# Q642A4 (UPF0598 protein C8orf82 homolog), Rattus norvegicus

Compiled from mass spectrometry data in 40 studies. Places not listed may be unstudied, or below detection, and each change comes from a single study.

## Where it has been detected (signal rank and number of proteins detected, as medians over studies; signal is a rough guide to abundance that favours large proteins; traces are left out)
* kidney tubules	#730 of 5900 (1 study)
* glomerulus	#960 of 6200 (1 study)
* heart ventricle	#660 of 2100 (1 study)
* heart	#980 of 4000 (11 studies, middle half 810 to 1300)
* kidney	#1200 of 4000 (6 studies, 980 to 2000)
* bone marrow mesenchymal stromal cells	#1900 of 7300 (1 study)
* muscle	#850 of 1400 (1 study)
* plantaris muscle	#770 of 1100 (1 study)
* cerebral cortex	#1500 of 3900 (1 study)
* heart left ventricle	#1400 of 3400 (3 studies, 940 to 2000)
* skeletal muscle	#1500 of 3400 (1 study)
* liver	#1400 of 2800 (9 studies, middle half 1200 to 1800)
* primary hepatocytes	#1400 of 2200 (1 study)
* cerebellar white matter	#2300 of 4900 (1 study)
* lung	#2900 of 7600 (2 studies, 2600 to 3100)
* testis	#2200 of 4200 (2 studies, 1800 to 2600)
* cultured neuronal cells	#2800 of 6300 (1 study)
* cerebellum molecular layer	#2500 of 5100 (1 study)
* hippocampus	#2800 of 6200 (2 studies, 2600 to 3100)
* trigeminal ganglion	#2600 of 4800 (1 study)
* submandibular gland	#3100 of 4700 (1 study)
* brain	#3500 of 5800 (2 studies, 2100 to 5000)
* INS-1E cells	#5200 of 10000 (1 study)
* neurointermediate lobe of pituitary	#4400 of 7000 (1 study)
* frontal cortex	#4500 of 6700 (1 study)

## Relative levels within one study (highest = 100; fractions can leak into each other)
* heart 100, kidney 43, liver 31, skeletal muscle 31, down to spleen 6
* kidney 100, skeletal muscle 55, testis 26, lung 17

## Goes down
* 3 days of differentiation vs undifferentiated myoblasts, in membrane-enriched fraction of rat L6 myoblast cell line differentiated into myotubes: 1.4x (n=3)

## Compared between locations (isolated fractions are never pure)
* nucleus vs total lysate, in Rattus norvegicus INS-1E cells: 2.5x lower (n=3)
* kidney vs lung, in Rattus norvegicus: 3.9x higher (n=8, technical repeats)
* tubules vs glomeruli, after ex vivo perifusion, in Rattus norvegicus: 1.9x higher (n=3)
* lung vs kidney, in Rattus norvegicus: 5.9x lower (n=4)
* skeletal muscle vs liver, both fresh frozen, in Rattus norvegicus: 1.7x higher (n=4)
* skeletal muscle vs heart, in Rattus norvegicus: 2.7x lower (n=8, technical repeats)
* leg muscle vs kidney, in Rattus norvegicus: 1.6x lower (n=4)
* testis vs liver, both fresh frozen, in Rattus norvegicus: 1.6x lower (n=4)
* testis vs kidney, in Rattus norvegicus: 3.7x lower (n=4)